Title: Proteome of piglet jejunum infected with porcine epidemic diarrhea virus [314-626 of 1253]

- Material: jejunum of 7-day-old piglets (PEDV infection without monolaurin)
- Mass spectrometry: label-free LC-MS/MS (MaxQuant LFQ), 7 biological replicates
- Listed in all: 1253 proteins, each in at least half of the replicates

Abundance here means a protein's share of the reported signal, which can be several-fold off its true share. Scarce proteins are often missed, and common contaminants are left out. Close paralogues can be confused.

rank	gene	description	share (%)	found in
314	PSMA5	Proteasome subunit alpha type	0.049	7/7
315	SERBP1	Plasminogen activator inhibitor 1 RNA-binding protein isoform 1	0.049	7/7
316	XPO1	Exportin-1	0.049	7/7
317	ERP29	Endoplasmic reticulum resident protein 29	0.048	7/7
318	CTNNA1	Catenin alpha-1	0.048	7/7
319	EIF3A	Eukaryotic translation initiation factor 3 subunit A	0.048	7/7
320	RPL27A	Large ribosomal subunit protein uL15	0.047	7/7
321	XPNPEP1	Xaa-Pro aminopeptidase 1	0.047	7/7
322	FKBP1A	peptidylprolyl isomerase	0.047	7/7
323	ANXA11	Annexin	0.047	7/7
324	PARVA	Parvin alpha	0.047	7/7
325	ERAP1	Aminopeptidase	0.046	7/7
326	PCK2	Phosphoenolpyruvate carboxykinase [GTP], mitochondrial	0.046	7/7
327	EPRS1	Bifunctional glutamate/proline--tRNA ligase	0.046	7/7
328	RPS16	Small ribosomal subunit protein uS9	0.045	7/7
329	HDLBPPE=1SV=3	Vigilin	0.045	7/7
330	LOC780435PE=3SV=1	Glutathione S-transferase	0.045	7/7
331	AP2A1	AP-2 complex subunit alpha	0.045	7/7
332	RCN1	Reticulocalbin-1	0.045	7/7
333	RPS11	Small ribosomal subunit protein uS17	0.045	7/7
334	RAB6A	Ras-related protein Rab-6B	0.044	7/7
335	OLFM4	Olfactomedin 4	0.044	7/7
336	SND1	Staphylococcal nuclease domain-containing protein	0.044	7/7
337	NAP1L1	Nucleosome assembly protein 1 like 1	0.044	7/7
338	SARS1	Serine--tRNA ligase, cytoplasmic	0.044	7/7
339	ARPC2	Arp2/3 complex 34 kDa subunit	0.044	7/7
340	HSPB6	Heat shock protein beta-6	0.044	7/7
341	ACO1	Cytoplasmic aconitate hydratase	0.044	7/7
342	CD81	Tetraspanin	0.043	7/7
343	FABP5	Epidermal fatty acid-binding protein	0.043	7/7
344	RPS28	Small ribosomal subunit protein eS28	0.043	7/7
345	RPS18	Small ribosomal subunit protein uS13	0.043	7/7
346	RPL13A	Large ribosomal subunit protein uL13	0.043	7/7
347	RPL18A	Large ribosomal subunit protein eL20	0.043	7/7
348	LGALS4	Galectin-4	0.043	7/7
349	FGB	Fibrinogen beta chain	0.043	7/7
350	FSCN1	Fascin	0.043	7/7
351	NPEPPS	Aminopeptidase	0.043	7/7
352	GMDS	GDP-mannose 4,6 dehydratase	0.042	7/7
353	PTMAPE=1SV=1	Prothymosin alpha	0.042	7/7
354	LRPPRC	Leucine-rich PPR motif-containing protein, mitochondrial	0.042	7/7
355	LOC106504545	Serpin domain-containing protein	0.042	7/7
356	PDLIM1	PDZ and LIM domain 1	0.042	7/7
357	TTLL3	Actin-related protein 2/3 complex subunit 4	0.042	7/7
358	TACSTD1	Epithelial cell adhesion molecule	0.042	7/7
359	PSMB10	Proteasome subunit beta	0.042	7/7
360	HADH	Hydroxyacyl-coenzyme A dehydrogenase, mitochondrial	0.042	7/7
361	CKAP4	Cytoskeleton associated protein 4	0.041	7/7
362	SERPINH1	Serpin H1	0.041	7/7
363	GDI1	Rab GDP dissociation inhibitor	0.041	7/7
364	DARSPE=1SV=1	Aspartate--tRNA ligase, cytoplasmic	0.041	7/7
365	LOC100622246	Carbonyl reductase (NADPH)	0.04	7/7
366	RAB2A	RAB2A, member RAS onco family	0.04	7/7
367	OAS2	2'-5' oligoadenylate synthase	0.04	7/7
368	FGA	Fibrinogen alpha chain	0.04	7/7
369	PSAP	Prosaposin	0.04	7/7
370	HNRNPC	Heterogeneous nuclear ribonucleoproteins C1/C2 isoform X2	0.039	7/7
371	HNRNPR	Heterogeneous nuclear ribonucleoprotein R isoform X2	0.039	7/7
372	MT-CO2	Cytochrome c oxidase subunit 2	0.039	7/7
373	CDH17	Cadherin-17	0.039	7/7
374	MYO1A	Unconventional myosin-Ia	0.039	7/7
375	RPS20	Small ribosomal subunit protein uS10	0.039	7/7
376	CASP1	Caspase-1	0.039	7/7
377	ASC	Apoptosis-associated speck-like protein containing a CARD	0.038	7/7
378	RANBP1	Ran-specific GTPase-activating protein	0.038	7/7
379	EIF3B	Eukaryotic translation initiation factor 3 subunit B	0.038	7/7
380	PLIN3	Perilipin-3	0.038	7/7
381	LOC396685	Serpin domain-containing protein	0.038	7/7
382	SURF4	Surfeit locus protein 4	0.038	7/7
383	PRDX3	Thioredoxin-dependent peroxide reductase, mitochondrial	0.037	7/7
384	CAVIN1	Caveolae associated protein 1	0.037	7/7
385	CORO1A	Coronin	0.037	7/7
386	RPS14	Small ribosomal subunit protein uS11	0.037	7/7
387	ALDOB	Fructose-bisphosphate aldolase	0.037	7/7
388	TPM4	Tropomyosin alpha-4 chain	0.037	7/7
389	PSMB3	Proteasome subunit beta	0.037	7/7
390	SEPTIN7	Septin	0.037	7/7
391	TMED10	Transmembrane emp24 domain-containing protein 10	0.037	7/7
392	MAPK1	Mitogen-activated protein kinase	0.037	7/7
393	FLNC	Filamin C	0.037	7/7
394	AARS1	Alanine--tRNA ligase	0.037	7/7
395	IDH3A	Isocitrate dehydrogenase [NAD] subunit alpha, mitochondrial	0.036	7/7
396	NME1	Nucleoside diphosphate kinase	0.036	7/7
397	PSMB4	Proteasome subunit beta type-4	0.036	6/7
398	RPS17	Small ribosomal subunit protein eS17	0.036	7/7
399	MAP4	Microtubule-associated protein	0.036	7/7
400	GNAI2	Guanine nucleotide-binding protein G(i) subunit alpha-2	0.036	7/7
401	PPP2CA/PPP2CB	Serine/threonine-protein phosphatase 2A catalytic subunit alpha isoform	0.036	7/7
402	CAPN1	Calpain-1 catalytic subunit	0.036	7/7
403	GSR	Glutathione reductase	0.036	7/7
404	LRRC59	Leucine-rich repeat-containing protein 59	0.036	7/7
405	DDOST	Dolichyl-diphosphooligosaccharide--protein glycosyltransferase 48 kDa subunit	0.036	7/7
406	CSE1L	Exportin-2	0.035	7/7
407	ATP5F1C	ATP synthase subunit gamma	0.035	7/7
408	CALU	Calumenin	0.035	7/7
409	KARS1	Lysine--tRNA ligase	0.035	7/7
410	PRKAR2A	cAMP-dependent protein kinase type II-alpha regulatory subunit	0.035	7/7
411	STAT3	Signal transducer and activator of transcription 3	0.035	7/7
412	PSMA2	Proteasome subunit alpha type	0.035	7/7
413	CTSD	Cathepsin D	0.035	7/7
414	EIF4A2	RNA helicase	0.035	7/7
415	ADH5	S-(hydroxymethyl)glutathione dehydrogenase	0.035	7/7
416	LUM	Lumican	0.034	7/7
417	TUBA1A	Tubulin alpha-1A chain	0.034	7/7
418	PYGL	Alpha-1,4 glucan phosphorylase	0.034	7/7
419	SEC23A	Protein transport protein SEC23	0.034	7/7
420	CAPZA2	F-actin-capping protein subunit alpha-2	0.033	7/7
421	RPL23A	Large ribosomal subunit protein uL23	0.033	7/7
422	DSTN	Destrin	0.033	7/7
423	UBE2L3	E2 ubiquitin-conjugating enzyme	0.033	7/7
424	ARPC1B	Actin-related protein 2/3 complex subunit	0.033	7/7
425	NARS1	Asparagine--tRNA ligase, cytoplasmic	0.033	7/7
426	DLST	Dihydrolipoyllysine-residue succinyltransferase component of 2-oxoglutarate dehydrogenase complex, mitochondrial	0.032	7/7
427	ILK	Scaffold protein ILK	0.032	7/7
428	LASP1	LIM and SH3 domain protein 1	0.032	7/7
429	RAB14	Ras-related protein Rab-14	0.032	7/7
430	CMPK1	UMP-CMP kinase	0.032	7/7
431	EIF4G1	Eukaryotic translation initiation factor 4 gamma 1	0.032	7/7
432	PNP	Purine nucleoside phosphorylase	0.032	7/7
433	PDCD6IP	Programmed cell death 6-interacting protein	0.031	7/7
434	KHSRP	Far upstream element-binding protein 2	0.031	7/7
435	AK2	Adenylate kinase 2, mitochondrial	0.031	7/7
436	RPL32	Large ribosomal subunit protein eL32	0.031	7/7
437	PLEC	Plectin	0.031	7/7
438	RARS1	Arginine--tRNA ligase, cytoplasmic	0.031	7/7
439	SCIN	Scinderin	0.031	7/7
440	COL6A3	Collagen type VI alpha 3 chain	0.03	7/7
441	SEPTIN9	Septin 9	0.03	7/7
442	LMNA	Prelamin-A/C	0.03	7/7
443	OGDH	2-oxoglutarate dehydrogenase complex component E1	0.03	7/7
444	COTL1	Coactosin-like protein	0.03	7/7
445	PSMC6	Proteasome 26S subunit, ATPase 6	0.03	7/7
446	PSMA3	Proteasome subunit alpha type	0.03	7/7
447	CAVIN2	Caveolae associated protein 2	0.03	7/7
448	PREP	Prolyl endopeptidase	0.03	7/7
449	CFL2	Cofilin-2	0.03	7/7
450	PRMT1	type I protein arginine methyltransferase	0.03	7/7
451	RPS23	Small ribosomal subunit protein uS12	0.03	7/7
452	PHB1	Prohibitin	0.03	7/7
453	SELENBP1	Methanethiol oxidase	0.029	7/7
454	CASP3	Caspase-3	0.029	7/7
455	ALDH3A2	Aldehyde dehydrogenase family 3 member A2	0.029	7/7
456	CDC37	Hsp90 co-chaperone Cdc37	0.029	7/7
457	PICALM	Phosphatidylinositol-binding clathrin assembly protein	0.029	7/7
458	USP5	Ubiquitin carboxyl-terminal hydrolase	0.029	7/7
459	ARHGAP1	Rho GTPase activating protein 1	0.029	7/7
460	FGG	Fibrinogen gamma chain	0.029	7/7
461	SLC12A2	Solute carrier family 12 member 2	0.028	7/7
462	ALDOC	Fructose-bisphosphate aldolase	0.028	7/7
463	TMED2	Transmembrane p24 trafficking protein 2	0.028	7/7
464	WARS1	Tryptophan--tRNA ligase, cytoplasmic	0.028	7/7
465	PSMC5	26S proteasome regulatory subunit 8	0.028	7/7
466	RNPEP	Aminopeptidase B	0.028	7/7
467	PUF60	Poly(U)-binding-splicing factor PUF60	0.028	6/7
468	LOC100624590	RNA helicase	0.028	7/7
469	ANXA13	Annexin	0.028	7/7
470	GSDMB	Gasdermin B	0.028	7/7
471	PRDX6	Peroxiredoxin-6	0.027	7/7
472	YBX1	Y-box binding protein 1	0.027	7/7
473	ILF3	Interleukin enhancer binding factor 3	0.027	7/7
474	EIF3C	Eukaryotic translation initiation factor 3 subunit C	0.027	7/7
475	DPP3	Dipeptidyl peptidase 3	0.027	7/7
476	EFHD2	EF-hand domain family member D2	0.027	7/7
477	PSMA1	Proteasome subunit alpha type	0.027	7/7
478	SSR4	Translocon-associated protein subunit delta	0.027	7/7
479	HMGCS1	Hydroxymethylglutaryl-CoA synthase	0.027	7/7
480	PSMD11	26S proteasome non-ATPase regulatory subunit 11	0.027	7/7
481	ATP2B4	Calcium-transporting ATPase	0.027	7/7
482	ATP5PD	ATP synthase peripheral stalk subunit d	0.027	7/7
483	MIF	Macrophage migration inhibitory factor	0.027	4/7
484	ANXA7	Annexin	0.027	7/7
485	ERP44	Endoplasmic reticulum resident protein 44	0.027	7/7
486	PSMD2	26S proteasome non-ATPase regulatory subunit 2	0.027	7/7
487	MYO1C	Unconventional myosin-Ic	0.027	7/7
488	PSMD5	26S proteasome non-ATPase regulatory subunit 5	0.026	7/7
489	RPL31	Large ribosomal subunit protein eL31	0.026	7/7
490	DAZAP1	DAZ-associated protein 1	0.026	7/7
491	MTHFD1	C-1-tetrahydrofolate synthase, cytoplasmic	0.026	7/7
492	COPE	Coatomer subunit epsilon	0.026	7/7
493	SERPINC1	Serpin family C member 1	0.026	7/7
494	NAP1L4	Nucleosome assembly protein 1 like 4	0.026	7/7
495	DES	Desmin	0.026	7/7
496	PGM1	Phosphoglucomutase-1	0.026	7/7
497	RIGI	Antiviral innate immune response receptor RIG-I	0.026	7/7
498	SUCLG1	Succinate--CoA ligase [ADP/GDP-forming] subunit alpha, mitochondrial	0.026	7/7
499	ILF2	Interleukin enhancer-binding factor 2	0.026	7/7
500	SDHA	Succinate dehydrogenase [ubiquinone] flavoprotein subunit, mitochondrial	0.026	7/7
501	SLC25A5	ADP/ATP translocase	0.025	7/7
502	KIF5B	Kinesin-like protein	0.025	7/7
503	GOT1	Aspartate aminotransferase, cytoplasmic	0.025	7/7
504	EHD4	EH domain containing 4	0.025	7/7
505	RPL28	Large ribosomal subunit protein eL28	0.025	7/7
506	ACSF2	Medium-chain acyl-CoA ligase ACSF2, mitochondrial	0.025	7/7
507	GNG12	Guanine nucleotide-binding protein subunit gamma	0.025	7/7
508	HSD17B12	Very-long-chain 3-oxoacyl-CoA reductase	0.025	7/7
509	RBP2	Retinol-binding protein 2	0.024	7/7
510	DHX15	ATP-dependent RNA helicase DHX15	0.024	7/7
511	COL14A1	Collagen alpha-1(XIV) chain	0.024	7/7
512	DMBT1	Scavenger receptor cysteine-rich domain-containing protein DMBT1	0.024	7/7
513	CYB5A	Cytochrome b5	0.024	7/7
514	ETFB	Electron transfer flavoprotein subunit beta	0.024	7/7
515	IPO7	Importin-7	0.024	7/7
516	RPL35	Large ribosomal subunit protein uL29	0.024	7/7
517	GALM	Galactose mutarotase	0.024	7/7
518	OSTF1	Osteoclast-stimulating factor 1	0.024	7/7
519	REG3G	Regenerating islet-derived family member 3 isoform 2	0.024	5/7
520	PSMB1	Proteasome subunit beta	0.024	7/7
521	ACADM	Medium-chain specific acyl-CoA dehydrogenase, mitochondrial	0.024	7/7
522	PSMC1	26S proteasome regulatory subunit 4	0.024	7/7
523	RAC1	small monomeric GTPase	0.024	7/7
524	API5	Apoptosis inhibitor 5	0.024	7/7
525	PDXK	Pyridoxal kinase	0.024	7/7
526	HMGB2	High mobility group protein B2	0.024	7/7
527	GNB2	G protein subunit beta 2	0.024	7/7
528	DDX1	ATP-dependent RNA helicase	0.024	7/7
529	CORO1B	Coronin	0.024	7/7
530	DLD	Dihydrolipoyl dehydrogenase, mitochondrial	0.024	7/7
531	RPS21	Small ribosomal subunit protein eS21	0.023	7/7
532	NUDC	Nuclear migration protein nudC	0.023	7/7
533	DNM2	Dynamin-2	0.023	7/7
534	CAPNS1	Calpain small subunit 1	0.023	7/7
535	BTBD9	BTB/POZ domain-containing protein 9	0.023	7/7
536	B2M	Beta-2-microglobulin	0.023	7/7
537	HSD17B10	3-hydroxyacyl-CoA dehydrogenase type-2	0.023	7/7
538	PPP1R12A	Protein phosphatase 1 regulatory subunit 12A	0.023	7/7
539	RPL17	Large ribosomal subunit protein uL22	0.023	7/7
540	LARS1	Leucine--tRNA ligase, cytoplasmic	0.023	7/7
541	PSMB8	Proteasome subunit beta type-8	0.023	7/7
542	MYH14	Myosin heavy chain 14	0.023	7/7
543	ALDH18A1	Delta-1-pyrroline-5-carboxylate synthase	0.022	7/7
544	RTCB	RNA-splicing ligase RtcB homolog	0.022	7/7
545	TMED7	Transmembrane emp24 domain-containing protein 7	0.022	7/7
546	FABP2	Fatty acid-binding protein, intestinal	0.022	7/7
547	AGPS	Alkylglycerone-phosphate synthase	0.022	7/7
548	EHD1	EH domain-containing protein 1	0.022	7/7
549	FDPS	Farnesyl pyrophosphate synthase	0.022	7/7
550	ATIC	Bifunctional purine biosynthesis protein ATIC	0.022	7/7
551	MAT2A	S-adenosylmethionine synthase	0.022	7/7
552	GSPT1	Eukaryotic peptide chain release factor GTP-binding subunit ERF3A isoform 1	0.021	7/7
553	G3BP1	G3BP stress granule assembly factor 1	0.021	7/7
554	UBE2I	SUMO-conjugating enzyme UBC9	0.021	7/7
555	UQCRC1	Cytochrome b-c1 complex subunit 1, mitochondrial	0.021	7/7
556	COX4I1	Cytochrome c oxidase subunit 4 isoform 1, mitochondrial	0.021	7/7
557	AP2B1	Adaptor related protein complex 2 subunit beta 1	0.021	7/7
558	USO1	General vesicular transport factor p115	0.021	7/7
559	OLA1	Obg like ATPase 1	0.021	7/7
560	HARS1	Histidine--tRNA ligase, cytoplasmic	0.021	7/7
561	RPL34	Large ribosomal subunit protein eL34	0.021	7/7
562	RPL19	Large ribosomal subunit protein eL19	0.021	7/7
563	EIF3K	Eukaryotic translation initiation factor 3 subunit K	0.02	7/7
564	PTPN6	Tyrosine-protein phosphatase non-receptor type	0.02	7/7
565	PHGDH	D-3-phosphoglycerate dehydrogenase	0.02	7/7
566	EIF4A3	Eukaryotic initiation factor 4A-III	0.02	7/7
567	RPL21	Large ribosomal subunit protein eL21	0.02	7/7
568	TAP2	Antigen peptide transporter 2	0.02	7/7
569	PCYOX1	Prenylcysteine oxidase 1	0.02	7/7
570	ATP6V1A	V-type proton ATPase catalytic subunit A	0.02	7/7
571	ARPC3	Actin-related protein 2/3 complex subunit 3	0.02	7/7
572	GATD3	Glutamine amidotransferase class 1 domain containing 3	0.02	7/7
573	YARS1	Tyrosine--tRNA ligase	0.02	7/7
574	GSTA1	Glutathione S-transferase	0.02	4/7
575	RTRAF	RNA transcription, translation and transport factor protein	0.02	7/7
576	EIF3F	Eukaryotic translation initiation factor 3 subunit F	0.02	7/7
577	DHRS1	Dehydrogenase/reductase 1	0.02	7/7
578	CYB5R3	NADH-cytochrome b5 reductase 3	0.02	7/7
579	PAFAH1B1	Platelet-activating factor acetylhydrolase IB subunit alpha	0.02	6/7
580	PSMD1	26S proteasome non-ATPase regulatory subunit 1	0.02	7/7
581	CES1	Carboxylic ester hydrolase	0.02	7/7
582	AKAP12	A-kinase anchoring protein 12	0.019	7/7
583	GALK1	Galactokinase	0.019	7/7
584	QARS1	Glutamine--tRNA ligase	0.019	7/7
585	HDGF	Heparin binding growth factor	0.019	7/7
586	RAD23B	UV excision repair protein RAD23	0.019	7/7
587	BPI	Bactericidal permeability-increasing protein	0.019	7/7
588	PPA2	inorganic diphosphatase	0.019	7/7
589	HSD17B4	Peroxisomal multifunctional enzyme type 2	0.019	7/7
590	EIF2AK2	Interferon-induced, double-stranded RNA-activated protein kinase	0.019	7/7
591	GC	Vitamin D-binding protein	0.019	7/7
592	GCN1	Stalled ribosome sensor GCN1	0.019	7/7
593	MARS1	Methionine--tRNA ligase, cytoplasmic	0.019	7/7
594	TXNL1	Thioredoxin-like protein 1	0.019	7/7
595	CTSB	Cathepsin B	0.019	7/7
596	NUCB2	EF-hand domain-containing protein	0.019	7/7
597	HADHB	Trifunctional enzyme subunit beta, mitochondrial	0.019	7/7
598	TWF2	Twinfilin	0.019	7/7
599	GARS1	Glycine--tRNA ligase	0.019	7/7
600	VDAC1	Non-selective voltage-gated ion channel VDAC1	0.019	7/7
601	PDHB	Pyruvate dehydrogenase E1 component subunit beta	0.019	7/7
602	ALDH6A1	Methylmalonate-semialdehyde/malonate-semialdehyde dehydrogenase [acylating], mitochondrial	0.019	7/7
603	ATP5PO	ATP synthase peripheral stalk subunit OSCP, mitochondrial	0.019	7/7
604	ATP5MG	ATP synthase F(0) complex subunit g, mitochondrial	0.019	7/7
605	MYO7B	Unconventional myosin-VIIb	0.019	7/7
606	SRSF2	Serine/arginine-rich splicing factor 2	0.019	7/7
607	TRAP1	Heat shock protein 75 kDa, mitochondrial	0.018	7/7
608	RAB1B	Ras-related protein Rab-1B	0.018	7/7
609	AIMP1	Aminoacyl tRNA synthetase complex interacting multifunctional protein 1	0.018	7/7
610	DNAJA1	DnaJ homolog subfamily A member 1	0.018	7/7
611	SEC22B	Vesicle-trafficking protein SEC22b	0.018	7/7
612	KHDRBS1	KH RNA binding domain containing, signal transduction associated 1	0.018	6/7
613	IQGAP2	IQ motif containing GTPase activating protein 2	0.018	7/7
614	FBP1	Fructose-1,6-bisphosphatase 1	0.018	7/7
615	EIF5	Eukaryotic translation initiation factor 5	0.018	7/7
616	CRYL1	Lambda-crystallin homolog	0.018	7/7
617	DLAT	Acetyltransferase component of pyruvate dehydrogenase complex	0.018	7/7
618	SH3BGRL3	SH3 domain-binding glutamic acid-rich-like protein	0.018	7/7
619	STT3A	Dolichyl-diphosphooligosaccharide--protein glycosyltransferase subunit STT3A	0.018	7/7
620	TRIM28	Transcription intermediary factor 1-beta	0.018	7/7
621	NUCB1	Nucleobindin-1	0.018	7/7
622	IFI30	Gamma-interferon-inducible-lysosomal thiol reductase	0.018	7/7
623	SKP1	S-phase kinase-associated protein 1	0.018	7/7
624	CASP6	Caspase-6	0.018	7/7
625	VDAC2	Non-selective voltage-gated ion channel VDAC2	0.017	7/7
626	PODN	Sterol carrier protein 2	0.017	7/7